Srpx2 – Sushi repeat-containing protein SRPX2 in Mus musculus

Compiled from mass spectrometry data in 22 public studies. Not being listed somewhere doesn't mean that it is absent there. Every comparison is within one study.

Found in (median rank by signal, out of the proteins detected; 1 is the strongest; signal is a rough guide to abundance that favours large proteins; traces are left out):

• thoracic aorta	#1000 of 7900 (1 study)
• cornea	#440 of 1000 (2 studies, 380 to 490)
• nucleus pulposus	#920 of 4300 (1 study)
• ear dermis	#790 of 2000 (1 study)
• cornea (Mus musculus with Homo sapiens)	#520 of 830 (1 study)
• trachea	#630 of 1100 (1 study)
• back skin dermis	#980 of 1900 (1 study)
• skin	#1300 of 2600 (1 study)
• aorta	#1800 of 4400 (3 studies, 1500 to 3100)
• tendon	#1900 of 3000 (2 studies, 1500 to 2200)
• paw skin	#4400 of 6900 (2 studies, 4200 to 4700)
• adipose tissue	#4300 of 6500 (1 study)

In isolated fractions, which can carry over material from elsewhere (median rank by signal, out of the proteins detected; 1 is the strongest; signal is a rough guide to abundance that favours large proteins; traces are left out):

• MC3T3-E1 cells, matrix vesicles	#210 of 1600 (1 study)
• fibroblasts, culture medium	#350 of 1900 (2 studies, 280 to 410)

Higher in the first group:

• conditioned medium of lethally irradiated mouse 3T3-J2 fibroblast feeder cells; low-quality vs standard-quality feeder layer, medium at 16 h: 6.6-fold (n=3)
• aorta arch of adult male Ldlr-/- mice; high-fat diet vs normal chow diet: 2-fold (n=5)
• aorta of Ldlr-deficient mice; high-fat diet vs regular chow diet, 3 months: 1.8-fold (n=4)
• aorta of Ldlr-deficient mice; high-fat diet vs regular chow diet, 6 months: 3.4-fold (n=4)
• whole aorta of Srf-floxed mice treated with tamoxifen; smooth muscle Srf knockout vs Cre-negative control: 1.5-fold (n=6)
• sciatic nerve of C57BL/6J mice; 14-week-old vs 4-week-old females: 1.9-fold (n=3)

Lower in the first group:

• medium conditioned for 24 h by gonadal white adipose tissue adipocytes from high-fat-diet-fed mice; medium from Atg7 knockout adipocytes vs medium from wild type adipocytes, both on high-fat diet: 2.3-fold (n=4)
• matrix vesicles isolated from extracellular matrix of MC3T3-E1 mouse osteoblast cultures; day 21 vs day 7 of osteogenic differentiation: 2.7-fold (n=3)